== myristoyl CoA:protein N-myristoyltransferase (TGGT1_209160) in Toxoplasma gondii [S7UJD9] ==

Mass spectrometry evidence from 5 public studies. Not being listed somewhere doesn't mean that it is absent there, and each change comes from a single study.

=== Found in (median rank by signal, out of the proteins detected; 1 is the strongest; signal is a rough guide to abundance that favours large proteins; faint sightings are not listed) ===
- tachyzoites [#340 of 4400 (3 studies, 300 to 560)]
- cultured cells [#360 of 2600 (1 study)]

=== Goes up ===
- Toxoplasma gondii infection vs uninfected [cultured human cells]: quantified only in infected (n=6)